## Bacillus subtilis argJ (Arginine biosynthesis bifunctional protein ArgJ)

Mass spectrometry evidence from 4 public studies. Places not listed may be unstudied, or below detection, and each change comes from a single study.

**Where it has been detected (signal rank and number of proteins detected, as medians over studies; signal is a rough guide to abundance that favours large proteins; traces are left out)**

cultured cells  no. 400 of 1600 (3 studies, 280 to 1300)

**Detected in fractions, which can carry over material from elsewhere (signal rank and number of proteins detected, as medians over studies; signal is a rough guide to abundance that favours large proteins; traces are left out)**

cultured cells, cytosol  no. 290 of 1100 (1 study)

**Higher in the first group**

Bacillus subtilis 168 cells grown in LB | transition phase vs late exponential phase, wild type | quantified only in WT transition (n=4)